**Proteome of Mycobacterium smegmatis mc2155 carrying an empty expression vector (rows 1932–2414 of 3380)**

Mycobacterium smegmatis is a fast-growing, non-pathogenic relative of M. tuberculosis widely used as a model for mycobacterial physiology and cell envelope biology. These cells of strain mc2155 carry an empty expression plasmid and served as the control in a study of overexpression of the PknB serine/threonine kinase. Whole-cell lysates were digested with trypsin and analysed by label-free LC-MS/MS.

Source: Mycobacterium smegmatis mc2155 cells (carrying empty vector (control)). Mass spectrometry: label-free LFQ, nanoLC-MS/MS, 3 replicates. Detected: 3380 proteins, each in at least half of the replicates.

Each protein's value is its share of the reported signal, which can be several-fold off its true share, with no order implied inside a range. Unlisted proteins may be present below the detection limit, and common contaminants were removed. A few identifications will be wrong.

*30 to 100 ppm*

| Symbol | Protein |
| --- | --- |
| aofH | Putative flavin-containing monoamine oxidase aofH |
| cobB | Hydrogenobyrinate a,c-diamide synthase |
| cobK | Precorrin-6x reductase cobK |
| ctpE | Calcium-transporting ATPase CtpE |
| fadE26 | Acyl-CoA dehydrogenase FadE26 |
| gpsA2 | Glycerol-3-phosphate dehydrogenase |
| irpA | IrpA |
| lgt | Prolipoprotein diacylglyceryl transferase |
| lpqG | Lipoprotein lpqG |
| MSMEG_0148 | Transcriptional regulator, TetR family protein |
| MSMEG_0268 | Transcriptional regulator, GntR family protein |
| MSMEG_0758 | Peptidase M50 |
| MSMEG_1480 | Putative S-adenosyl-L-methionine-dependent methyltransferase MSMEG_1480/MSMEI_1444 |
| MSMEG_1783 | Uncharacterized protein |
| MSMEG_1925 | Isochorismate synthase DhbC |
| MSMEG_3234 | Integral membrane protein |
| MSMEG_3540 | Uncharacterized protein |
| MSMEG_4195 | Uncharacterized protein |
| MSMEG_4595 | Probable serine/threonine-protein kinase PknH, putative |
| MSMEG_5345 | Glycosyl hydrolases family protein 16 |
| MSMEG_6574 | Peroxynitrite isomerase 1 |
| MSMEG_6911 | ABC transporter, ATP-binding protein GluA |
| MSMEI_0051 | Pirin domain protein |
| MSMEI_0314 | HTH luxR-type domain-containing protein |
| MSMEI_0408 | Succinate dehydrogenase subunit A |
| MSMEI_0467 | Transcriptional regulator, GntR family |
| MSMEI_0478 | Transcriptional regulator, LacI family |
| MSMEI_0669 | (2Fe-2S)-binding protein |
| MSMEI_0717 | Dihydrodipicolinate reductase |
| MSMEI_0755 | Short-chain dehydrogenase/reductase SDR |
| MSMEI_0778 | Conserved hypothetical hydrolase |
| MSMEI_0812 | GCN5-related N-acetyltransferase |
| MSMEI_1192 | Sulfatase-modifying factor 1 |
| MSMEI_1495 | Zinc finger CGNR domain-containing protein |
| MSMEI_1668 | LacI-type transcriptional regulator |
| MSMEI_1671 | ABC sugar transporter, ATPase subunit |
| MSMEI_1852 | Methyltransferase small |
| MSMEI_1936 | Putative oxidoreductase |
| MSMEI_2001 | Alcohol dehydrogenase |
| MSMEI_2030 | Homogentisate 1,2-dioxygenase |
| MSMEI_2135 | Urea amidolyase, allophanate hydrolase subunit |
| MSMEI_2171 | Acetyl-CoA acetyltransferase |
| MSMEI_2341 | Dak phosphatase |
| MSMEI_2560 | Conserved hypothetical alanine rich protein |
| MSMEI_2581 | X-Pro dipeptidyl-peptidase-like protein |
| MSMEI_2693 | LytR/CpsA/Psr regulator C-terminal domain-containing protein |
| MSMEI_2971 | Putative export or membrane protein |
| MSMEI_3072 | Uncharacterized protein |
| MSMEI_3283 | Transcriptional regulator, TetR family |
| MSMEI_3345 | S-adenosyl-L-methionine-dependent methyltransferase |
| MSMEI_3411 | Type I phosphodiesterase/nucleotide pyrophosphatase |
| MSMEI_3479 | Glyoxalase/bleomycin resistance protein/dioxygenase |
| MSMEI_3487 | EthD domain-containing protein |
| MSMEI_4043 | Luciferase-like domain-containing protein |
| MSMEI_4138 | GCN5-related N-acetyltransferase |
| MSMEI_4395 | Transcription regulator of the Arc/MetJ class |
| MSMEI_4709 | Acetyl-CoA acetyltransferase |
| MSMEI_4724 | Short-chain dehydrogenase/reductase SDR |
| MSMEI_4785 | Putative ATP-dependent DNA helicase |
| MSMEI_4847 | Transcriptional regulator, BadM/Rrf2 family |
| MSMEI_4894 | Flavoprotein involved in K+ transport-like protein |
| MSMEI_5091 | 3-beta hydroxysteroid dehydrogenase/isomerase |
| MSMEI_5136 | Conserved transmembrane protein |
| MSMEI_5225 | ABC amino acid transporter, ATPase component |
| MSMEI_5717 | Uncharacterized protein |
| MSMEI_6123 | Transmembrane protein |
| MSMEI_6162 | tRNA adenosine deaminase |
| MSMEI_6493 | Amidase |
| pyc | Pyruvate carboxylase |
| pyrF | Orotidine 5'-phosphate decarboxylase |
| rsmG | Ribosomal RNA small subunit methyltransferase G |
| sirR | Iron (Metal) dependent repressor, DtxR family |
| tatB | Sec-independent protein translocase protein TatB |

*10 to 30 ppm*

| Gene | Protein |
| --- | --- |
| acyP | Acylphosphatase |
| aftC | Alpha-(1->3)-arabinofuranosyltransferase |
| ald | Alanine dehydrogenase |
| aldA | Putative aldehyde dehydrogenase AldA |
| amiA2 | Putative amidase amiA2 |
| bcpB | Peroxidoxin BcpB |
| bioA | Adenosylmethionine-8-amino-7-oxononanoate aminotransferase |
| bluB | Cob(II)yrinic acid a,c-diamide reductase |
| bphC | Glyoxalase/bleomycin resistance protein/dioxygenase |
| bphD | Alpha/beta hydrolase fold protein |
| cobD | Cobalamin biosynthesis protein CobD |
| cobG | Putative cobalamin biosynthesis protein CobG |
| cobQ | Cobyric acid synthase |
| ctpD | Probable cobalt/nickel-exporting P-type ATPase |
| cysQ | Putative inositol monophosphatase CysQ |
| deoA | Thymidine phosphorylase |
| deoC | Deoxyribose-phosphate aldolase |
| derK | D-erythrulose kinase |
| dus | tRNA-dihydrouridine synthase |
| eccA3 | ESX-3 secretion system protein EccA3 |
| eccC3 | ESX-3 secretion system protein EccC3 |
| echA1 | Enoyl-CoA hydratase EchA1 |
| echA13 | Putative enoyl-CoA hydratase echA13 |
| egtA | Glutamate--cysteine ligase EgtA |
| ephC | Epoxide hydrolase EphC |
| fadD4 | Fatty-acid-CoA ligase FadD4 |
| fadD9 | Fatty-acid-CoA ligase FadD9 |
| fadE27 | Acyl-CoA dehydrogenase FadE27 |
| fadE3 | Acyl-CoA dehydrogenase FadE3 |
| folP1 | Dihydropteroate synthase |
| fprB | Putative ferredoxin/ferredoxin--NADP reductase |
| glnH | Glutamine-binding lipoprotein GlnH |
| gluQ | Glutamyl-Q tRNA(Asp) synthetase |
| hpf | Ribosome hibernation promoting factor |
| iniC | Isoniazid inducible protein IniC |
| iolG | Inositol 2-dehydrogenase |
| lppP | LppP |
| lpqZ | Substrate-binding region of ABC-type glycine betaine transport system |
| lrp | Transcriptional regulator, AsnC family |
| mbtA | Bifunctional enzyme mbtA: salicyl-AMP ligase + salicyl-S-ArCP synthetase |
| mbtD | Polyketide synthase MbtD |
| mbtK | Lysine N-acyltransferase mbtK |
| mce2D | MCE-family protein MCE1d |
| mftB | Peptide chaperone MftB |
| mgtE | Magnesium transporter MgtE |
| mmpL11 | Mycolic acid-containing lipids exporter MmpL11 |
| mntH | Divalent metal cation transporter MntH |
| mprB | Signal transduction histidine-protein kinase/phosphatase MprB |
| mscL | Large-conductance mechanosensitive channel |
| MSMEG_0077 | ESX-1 secretion-associated protein |
| MSMEG_0093 | Putative S-adenosyl-L-methionine-dependent methyltransferase MSMEG_0093 |
| MSMEG_0101 | Lipid/polyisoprenoid-binding YceI-like domain-containing protein |
| MSMEG_0244 | Two component response transcriptional regulatory protein prra |
| MSMEG_0260 | DNA-binding protein |
| MSMEG_0285 | Transcriptional regulator TetR family protein |
| MSMEG_0443 | Hydrolase, carbon-nitrogen family protein |
| MSMEG_0505 | Probable sugar ABC transporter, substrate-binding protein, putative |
| MSMEG_0532 | Transcriptional regulator, TetR family protein |
| MSMEG_0836 | Putative glutamate--cysteine ligase 2-1 |
| MSMEG_0842 | Uncharacterized protein |
| MSMEG_0944 | DNA binding domain, excisionase family protein |
| MSMEG_0968 | Cytochrome P450 |
| MSMEG_0973 | Conserved membrane protein |
| MSMEG_1098 | Acyl-CoA synthase |
| MSMEG_1189 | DUF7937 domain-containing protein |
| MSMEG_1210 | HTH OST-type domain-containing protein |
| MSMEG_1261 | Uncharacterized protein |
| MSMEG_1360 | Endonuclease/exonuclease/phosphatase |
| MSMEG_1374 | Ribose ABC transporter, periplasmic binding protein |
| MSMEG_1403 | Cutinase superfamily protein |
| MSMEG_1430 | Transcriptional regulator, TetR family protein |
| MSMEG_1722 | Uncharacterized protein |
| MSMEG_1743 | Fatty acid desaturase |
| MSMEG_1932 | MmpS3 protein |
| MSMEG_1940 | Hydrolase, alpha/beta fold family protein |
| MSMEG_1995 | Transcriptional regulator MdcY family protein |
| MSMEG_2046 | GlcNAc-PI de-N-acetylase family protein |
| MSMEG_2110 | DUF2993 domain-containing protein |
| MSMEG_2116 | PTS system, glucose-specific IIBC component |
| MSMEG_2344 | Dehydrogenase |
| MSMEG_2420 | DUF4878 domain-containing protein |
| MSMEG_2546 | Transcriptional Regulator, GntR family protein |
| MSMEG_2757 | Glutathione S-transferase domain protein |
| MSMEG_2774 | Diguanylate cyclase (Ggdef) domain protein |
| MSMEG_2901 | SnoaL-like domain-containing protein |
| MSMEG_3013 | Putative transcriptional regulator family protein |
| MSMEG_3026 | Putative pre-16S rRNA nuclease |
| MSMEG_3121 | DNA-binding protein |
| MSMEG_3286 | Methyltransferase |
| MSMEG_3345 | Transcriptional regulator, GntR family protein |
| MSMEG_3394 | Cupin domain protein |
| MSMEG_3660 | Nitroreductase family deazaflavin-dependent oxidoreductase |
| MSMEG_3786 | D-amino acid deaminase |
| MSMEG_3819 | Uncharacterized protein |
| MSMEG_3844 | Lipid-transfer protein |
| MSMEG_3876 | Phosphotransferase enzyme family protein, putative |
| MSMEG_4057 | Transcriptional regulator, GntR family protein |
| MSMEG_4064 | Zinc-binding alcohol dehydrogenase |
| MSMEG_4243 | Serine/threonine-protein kinase PK-1 |
| MSMEG_4282 | Uncharacterized protein |
| MSMEG_4295 | Hydrolase, alpha/beta fold family protein |
| MSMEG_4368 | Putative regulatory protein, FmdB family protein |
| MSMEG_4511 | Linear gramicidin synthetase subunit B |
| MSMEG_4714 | MoaC domain protein |
| MSMEG_4719 | Peptidase S9, prolyl oligopeptidase |
| MSMEG_4745 | ErfK/YbiS/YcfS/YnhG family protein |
| MSMEG_5090 | Uncharacterized protein |
| MSMEG_5198 | Carnitinyl-CoA dehydratase |
| MSMEG_5213 | Guanylate cyclase |
| MSMEG_5308 | Seven-bladed beta-propeller protein MSMEG_5308 |
| MSMEG_5414 | Septum formation initiator subfamily protein, putative |
| MSMEG_5484 | Uncharacterized protein |
| MSMEG_5554 | Antar domain protein |
| MSMEG_5590 | Putative glutamate--cysteine ligase 2-3 |
| MSMEG_5671 | YbaK/prolyl-tRNA synthetase associated region |
| MSMEG_5708 | DUF2510 domain-containing protein |
| MSMEG_5870 | Sensor histidine kinase PhoR |
| MSMEG_5896 | Virulence factor Mce family protein |
| MSMEG_6047 | Cation ABC transporter, periplasmic cation-binding protein, putative |
| MSMEG_6049 | Secreted protein |
| MSMEG_6085 | Hydrolase, alpha/beta hydrolase fold family protein |
| MSMEG_6107 | Limonene 1,2-monooxygenase |
| MSMEG_6131 | Magnesium or manganese-dependent protein phosphatase |
| MSMEG_6228 | Uncharacterized protein |
| MSMEG_6330 | Prephenate dehydrogenase |
| MSMEG_6464 | Thioesterase domain-containing protein |
| MSMEG_6478 | Putative cytochrome P450 135B1 |
| MSMEG_6481 | Prenyltransferase |
| MSMEG_6593 | ATP-binding protein |
| MSMEG_6615 | Dithiol-disulfide isomerase |
| MSMEG_6663 | C5-O-methyltransferase |
| MSMEG_6741 | Antar domain protein |
| MSMEG_6767 | Mycocerosic acid synthase |
| MSMEG_6768 | Halogenase |
| MSMEG_6793 | Uncharacterized protein |
| MSMEG_6928 | Secreted protein |
| MSMEI_0016 | Ferric enterobactin ABC transporter, ATP-binding protein FepC |
| MSMEI_0044 | TetR-family transcriptional regulator |
| MSMEI_0083 | Putative PTS fructose-specific enzyme IIABC |
| MSMEI_0085 | DeoR family transcriptional regulator |
| MSMEI_0095 | Methyltransferase type 11 |
| MSMEI_0137 | Putative conserved MCE associated membrane protein |
| MSMEI_0140 | Conserved MCE associated membrane protein |
| MSMEI_0175 | GntR-family transcriptional regulator |
| MSMEI_0193 | Acyl-CoA dehydrogenase type 2 domain protein |
| MSMEI_0215 | Uncharacterized protein |
| MSMEI_0220 | Transcriptional regulator, TetR family |
| MSMEI_0229 | Putative conserved transmembrane protein |
| MSMEI_0262 | Short-chain dehydrogenase/reductase SDR |
| MSMEI_0294 | Putative glycolate oxidase FAD-linked subunit |
| MSMEI_0308 | ROK-family transcriptional regulator |
| MSMEI_0424 | Urea amidolyase related protein |
| MSMEI_0425 | Allophanate hydrolase subunit 1 |
| MSMEI_0435 | Organic hydroperoxide resistance protein, osmC family |
| MSMEI_0441 | GntR-family transcriptional regulator |
| MSMEI_0523 | MarR family transcriptional regulator |
| MSMEI_0546 | Transcriptional regulator, TetR family |
| MSMEI_0547 | Uncharacterized protein |
| MSMEI_0589 | Alpha/beta hydrolase |
| MSMEI_0610 | AB hydrolase-1 domain-containing protein |
| MSMEI_0622 | Conserved hypothetical proline and threonine rich protein |
| MSMEI_0626 | Binding-protein-dependent transport systems inner membrane component |
| MSMEI_0653 | Uncharacterized protein |
| MSMEI_0679 | DUF3618 domain-containing protein |
| MSMEI_0751 | Lumazine-binding protein |
| MSMEI_0772 | Conserved membrane protein |
| MSMEI_0781 | Uncharacterized protein |
| MSMEI_0804 | Septum formation-related domain-containing protein |
| MSMEI_0819 | AsnC-family transcriptional regulator |
| MSMEI_0820 | Peptidase S16, lon-like protein |
| MSMEI_0827 | NADH-ubiquinone oxidoreductase chain 4L |
| MSMEI_0862 | Amidohydrolase family protein/D-aminoacylase domain protein |
| MSMEI_0873 | SAF domain protein |
| MSMEI_0877 | Ketose-bisphosphate aldolase |
| MSMEI_0885 | Transcriptional regulator, XRE family |
| MSMEI_0907 | Lipoprotein lprQ |
| MSMEI_0918 | Xylose isomerase-like TIM barrel |
| MSMEI_0938 | Uncharacterized protein |
| MSMEI_0945 | Thiol-disulfide isomerase/thioredoxin |
| MSMEI_0979 | 2-isopropylmalate synthase LeuA allosteric (dimerisation) domain-containing protein |
| MSMEI_1005 | Coenzyme F420-dependent N5,N10-methylene tetrahydromethanopterin reductase-like flavin-dependent oxidoreductase |
| MSMEI_1014 | Transcriptional regulator, GntR family |
| MSMEI_1030 | Uncharacterized protein |
| MSMEI_1033 | Uncharacterized protein |
| MSMEI_1069 | Amidohydrolase 3 |
| MSMEI_1081 | Aconitate hydratase |
| MSMEI_1106 | Alcohol dehydrogenase |
| MSMEI_1149 | Amidase, hydantoinase/carbamoylase |
| MSMEI_1160 | DUF5652 domain-containing protein |
| MSMEI_1232 | NUDIX hydrolase |
| MSMEI_1258 | Uricase |
| MSMEI_1280 | Transcriptional regulator, GntR family |
| MSMEI_1324 | Sugar kinase |
| MSMEI_1562 | DUF5319 domain-containing protein |
| MSMEI_1600 | Uncharacterized protein |
| MSMEI_1606 | NADH:flavin oxidoreductase/NADH oxidase |
| MSMEI_1718 | Short-chain dehydrogenase/reductase SDR |
| MSMEI_1732 | Cytochrome P450 |
| MSMEI_1745 | Rho termination factor-like N-terminal domain-containing protein |
| MSMEI_1775 | Conserved transmembrane protein |
| MSMEI_1815 | TPR repeat protein |
| MSMEI_1849 | GTPase EngC |
| MSMEI_1863 | L-carnitine dehydratase/bile acid-inducible protein F |
| MSMEI_1864 | Putative acyl-CoA dehydrogenase |
| MSMEI_1888 | Conserved alanine and valine rich protein |
| MSMEI_1894 | Peptidase metallopeptidase domain-containing protein |
| MSMEI_1919 | Transcriptional regulator, SARP family |
| MSMEI_1961 | 2,3-dihydroxybiphenyl 1,2-dioxygenase |
| MSMEI_1963 | Transcriptional regulator, GntR family |
| MSMEI_1980 | Transcriptional regulator IclR |
| MSMEI_1996 | Aminoglycoside phosphotransferase |
| MSMEI_2023 | DUF6285 domain-containing protein |
| MSMEI_2028 | L-carnitine dehydratase/bile acid-inducible protein F |
| MSMEI_2041 | MscS Mechanosensitive ion channel |
| MSMEI_2051 | 5-carboxymethyl-2-hydroxymuconate Delta-isomerase |
| MSMEI_2145 | Sensory box/response regulator |
| MSMEI_2156 | Acyl-CoA dehydrogenase |
| MSMEI_2287 | Phytoene desaturase |
| MSMEI_2293 | NmrA-like protein |
| MSMEI_2301 | Phosphoribosylglycinamide formyltransferase protein |
| MSMEI_2326 | Transcriptional regulator (Bacterial regulatory proteins, IclR family) |
| MSMEI_2352 | Putative methyltransferase |
| MSMEI_2368 | Aldo/keto reductase |
| MSMEI_2386 | Purine catabolism PurC-like protein |
| MSMEI_2395 | Methylenetetrahydromethanopterin reductase |
| MSMEI_2398 | ABC transporter |
| MSMEI_2408 | Acyl-CoA thioesterase |
| MSMEI_2429 | Transcriptional regulator, GntR family |
| MSMEI_2453 | L-lactate 2-monooxygenase |
| MSMEI_2479 | Putative benzoquinone methyltransferase |
| MSMEI_2494 | Aminoglycoside phosphotransferase |
| MSMEI_2523 | DUF1707 domain-containing protein |
| MSMEI_2533 | L-glutamine synthetase |
| MSMEI_2558 | Pterin-4-alpha-carbinolamine dehydratase |
| MSMEI_2561 | Tat (Twin-arginine translocation) pathway signal sequence domain protein |
| MSMEI_2580 | DUF1802 family protein |
| MSMEI_2602 | NADPH-dependent FMN reductase-like domain-containing protein |
| MSMEI_2603 | Transmembrane protein |
| MSMEI_2630 | Putative conserved membrane alanine rich protein |
| MSMEI_2631 | Conserved hypothetical membrane protein |
| MSMEI_2663 | Putative conserved transmembrane protein |
| MSMEI_2677 | Alpha/beta hydrolase fold protein |
| MSMEI_2700 | Conserved integral membrane alanine and leucine rich protein |
| MSMEI_2703 | Putative conserved integral membrane alanine and valine and leucine rich protein (Amino acid permease, putative) |
| MSMEI_2709 | Putative ribonuclease D |
| MSMEI_2723 | ATP-dependent protease ATP-binding subunit ClpC2 |
| MSMEI_2837 | GntR family transcriptional regulator |
| MSMEI_2851 | Substrate-binding region of ABC-type glycine betaine transport system |
| MSMEI_2901 | Putative glyoxalase II (Hydroxyacylglutathione hydrolase) |
| MSMEI_2967 | Putative transferase |
| MSMEI_2987 | LemA-like protein |
| MSMEI_3016 | Carbohydrate kinase FGGY |
| MSMEI_3056 | NADH:flavin oxidoreductase/NADH oxidase |
| MSMEI_3073 | Conserved membrane protein |
| MSMEI_3186 | Sugar ABC transporter, ATP-binding protein |
| MSMEI_3199 | MarR family transcriptional regulator |
| MSMEI_3218 | Aldehyde dehydrogenase |
| MSMEI_3231 | Uncharacterized protein |
| MSMEI_3304 | NmrA-like family protein |
| MSMEI_3484 | FadD16 |
| MSMEI_3528 | Zinc finger CGNR domain-containing protein |
| MSMEI_3549 | Iron(III) ABC transporter, ATP-binding protein |
| MSMEI_3594 | Lipolytic enzyme, G-D-S-L |
| MSMEI_3598 | Transmembrane protein |
| MSMEI_3608 | AMP-dependent synthetase and ligase |
| MSMEI_3662 | Cytotoxin/hemolysin, TlyA |
| MSMEI_3672 | Clp, N terminal |
| MSMEI_3676 | UPF0434 protein MSMEI_3676 |
| MSMEI_3715 | Phage shock protein A (IM30) |
| MSMEI_3716 | Winged helix DNA-binding domain-containing protein |
| MSMEI_3756 | Aminoglycoside phosphotransferase |
| MSMEI_3759 | LppI |
| MSMEI_3808 | Ectoine hydroxylase |
| MSMEI_3816 | YlxP-like protein |
| MSMEI_3851 | Adenylate kinase |
| MSMEI_3860 | Uncharacterized protein |
| MSMEI_3871 | Thiamine pyrophosphate enzyme-like TPP-binding protein |
| MSMEI_3939 | NmrA-like family protein |
| MSMEI_3980 | Alpha/beta hydrolase fold protein |
| MSMEI_3994 | Oxidoreductase, aldo/keto reductase family |
| MSMEI_4012 | L-carnitine dehydratase/bile acid-inducible protein F |
| MSMEI_4018 | 2-deoxy-D-gluconate 3-dehydrogenase |
| MSMEI_4141 | Putative conserved integral membrane protein |
| MSMEI_4196 | Diacylglycerol O-acyltransferase |
| MSMEI_4203 | Transcriptional regulator, XRE family |
| MSMEI_4224 | Transcriptional regulator, CdaR |
| MSMEI_4252 | Uncharacterized protein |
| MSMEI_4279 | Short-chain dehydrogenase/reductase SDR |
| MSMEI_4413 | Oxygen-independent coproporphyrinogen-III oxidase-like protein |
| MSMEI_4426 | Alkanesulfonate monooxygenase 2 |
| MSMEI_4457 | DUF403 domain-containing protein |
| MSMEI_4527 | Thiamine pyrophosphate enzyme-like TPP-binding protein |
| MSMEI_4535 | Xylose isomerase domain protein TIM barrel |
| MSMEI_4538 | Sugar ABC transporter ATP-binding protein |
| MSMEI_4578 | Hemoglobin-like protein HbO |
| MSMEI_4599 | Acetyl-/propionyl-coenzyme A carboxylase alpha chain |
| MSMEI_4600 | Acetyl-/propionyl-CoA carboxylase (Beta subunit) AccD1 |
| MSMEI_4614 | Fatty-acid-CoA ligase FadD23 |
| MSMEI_4622 | Uncharacterized protein |
| MSMEI_4657 | Transcriptional regulator, TetR family |
| MSMEI_4703 | Aminoglycoside phosphotransferase |
| MSMEI_4843 | Adhesin domain-containing protein |
| MSMEI_4883 | Smu12A |
| MSMEI_4885 | DUF2510 domain-containing protein |
| MSMEI_4890 | Adenylate/guanylate cyclase |
| MSMEI_4892 | Acetoin reductase |
| MSMEI_4917 | ATPase |
| MSMEI_4957 | DivIVA domain-containing protein |
| MSMEI_4988 | NUDIX hydrolase |
| MSMEI_5022 | Nitroreductase |
| MSMEI_5075 | Alpha/beta hydrolase fold protein |
| MSMEI_5079 | Mycobacterium tuberculosis paralogous family 11 |
| MSMEI_5080 | Glyoxalase/bleomycin resistance protein/dioxygenase |
| MSMEI_5081 | Putative ester cyclase |
| MSMEI_5083 | Alpha/beta hydrolase fold-3 domain protein |
| MSMEI_5140 | Rhodanese-like protein |
| MSMEI_5143 | TetR-family transcriptional regulator |
| MSMEI_5145 | Patatin |
| MSMEI_5148 | Dihydrodipicolinate reductase |
| MSMEI_5157 | Short-chain dehydrogenase/reductase SDR |
| MSMEI_5167 | SAM-dependent methyltransferase |
| MSMEI_5187 | UDP-glycosyltransferase, MGT |
| MSMEI_5253 | Polyketide cyclase / dehydrase and lipid transport |
| MSMEI_5257 | Transcriptional regulatory protein |
| MSMEI_5309 | Transmembrane protein |
| MSMEI_5325 | IclR family transcriptional regulator |
| MSMEI_5351 | DUF1707 domain-containing protein |
| MSMEI_5443 | Ferredoxin-dependent glutamate synthase |
| MSMEI_5494 | ABC-2 type transporter |
| MSMEI_5495 | ABC transporter domain-containing protein |
| MSMEI_5523 | TetR-family transcriptional regulator |
| MSMEI_5537 | tRNA/rRNA methyltransferase (SpoU) |
| MSMEI_5596 | DUF4926 domain-containing protein |
| MSMEI_5621 | Cell envelope-related transcriptional attenuator |
| MSMEI_5660 | Bacterial SCP orthologue domain-containing protein |
| MSMEI_5686 | DUF1707 domain-containing protein |
| MSMEI_5699 | Short-chain dehydrogenase/reductase SDR |
| MSMEI_5733 | Conserved MCE-associated protein |
| MSMEI_5762 | Lipid transfer protein or keto acyl-CoA thiolase Ltp4 |
| MSMEI_5772 | Short-chain dehydrogenase/reductase SDR |
| MSMEI_5773 | DUF1214 domain-containing protein |
| MSMEI_5796 | UDP-glucose 4-epimerase, GalE5 |
| MSMEI_5841 | Putative coa-transferase (Alpha subunit) |
| MSMEI_5851 | Short-chain dehydrogenase/reductase SDR |
| MSMEI_5859 | Putative sugar ABC transporter ATP-binding protein |
| MSMEI_5894 | UPF0271 protein MSMEI_5894 |
| MSMEI_5904 | Putative iron chelate uptake ABC transporter, solute-binding protein |
| MSMEI_5967 | Transcriptional regulator, LysR family |
| MSMEI_5979 | Peptidase M1 membrane alanine aminopeptidase |
| MSMEI_5982 | D-amino acid aminohydrolase |
| MSMEI_6059 | Putative conserved membrane protein |
| MSMEI_6105 | Thiocyanate hydrolase subunit gamma |
| MSMEI_6135 | GntR-family transcriptional regulator |
| MSMEI_6139 | Carboxylic ester hydrolase |
| MSMEI_6140 | Uncharacterized protein |
| MSMEI_6152 | Penicillin-binding protein |
| MSMEI_6156 | Diacylglycerol O-acyltransferase |
| MSMEI_6173 | Short-chain dehydrogenase/reductase SDR |
| MSMEI_6182 | Uncharacterized protein |
| MSMEI_6205 | 3-keto-5-aminohexanoate cleavage enzyme |
| MSMEI_6248 | Uncharacterized protein |
| MSMEI_6264 | DUF955 domain-containing protein |
| MSMEI_6277 | PHP C-terminal domain protein |
| MSMEI_6314 | NADH/flavin oxidoreductase |
| MSMEI_6347 | ABC transporter |
| MSMEI_6380 | Enoyl-CoA hydratase/isomerase |
| MSMEI_6401 | Haemophore haem-binding domain-containing protein |
| MSMEI_6402 | Transcriptional regulator, HxlR family |
| MSMEI_6413 | Short-chain dehydrogenase/reductase SDR |
| MSMEI_6414 | Aminotransferase class V |
| MSMEI_6454 | Beta subunit of malonate decarboxylase |
| MSMEI_6482 | Short-chain dehydrogenase/reductase SDR |
| MSMEI_6485 | Integral membrane protein |
| MSMEI_6540 | Para-aminobenzoate synthase |
| MSMEI_6565 | Zinc-binding oxidoreductase |
| MSMEI_6608 | 3-hydroxyacyl-CoA dehydrogenase |
| MSMEI_6634 | Twin-arginine translocation pathway signal |
| MSMEI_6692 | Aldehyde Dehydrogenase |
| MSMEI_6695 | Amino acid uptake ABC transporter, ATP-binding protein |
| MSMEI_6731 | Transmembrane protein |
| MSMEI_6734 | Wyosine base formation |
| omt | O-methyltransferase Omt |
| pimB | GDP-mannose-dependent alpha-(1-6)-phosphatidylinositol monomannoside mannosyltransferase |
| pncA | Pyrazinamidase/nicotinamidase |
| prmC | Release factor glutamine methyltransferase |
| pth | Peptidyl-tRNA hydrolase |
| rbsK | Ribokinase |
| recC | RecBCD enzyme subunit RecC |
| recQ | ATP-dependent DNA helicase RecQ |
| rho | Transcription termination factor Rho |
| rimJ | Ribosomal-protein-alanine acetyltransferase RimJ |
| rip1 | Zinc metalloprotease Rip1 |
| rocA | Delta-1-pyrroline-5-carboxylate dehydrogenase |
| rseA | Anti-sigma-E factor RseA |
| sdaA | L-serine ammonia-lyase |
| sdhD | Succinate dehydrogenase hydrophobic membrane anchor protein SdhD |
| selA | L-seryl-tRNA(Sec) selenium transferase |
| sigD | Alternative RNA polymerase sigma-D factor, SigD |
| sthA | Soluble pyridine nucleotide transhydrogenase |
| sugB | Sugar-transport integral membrane protein ABC transporter SugB |
| tgt | Queuine tRNA-ribosyltransferase |
| thiL | Thiamine-monophosphate kinase |
| tnpR | TnpR |
| uvrC | UvrABC system protein C |
| vgb | Virginiamycin B lyase |
| whiB1 | Transcriptional regulator WhiB |
| whiB2 | Transcriptional regulator WhiB2 |
| xerD | Tyrosine recombinase XerD |
| xseA | Exodeoxyribonuclease 7 large subunit |
| yrbE4B | Conserved hypothetical integral membrane protein Yrbe1b |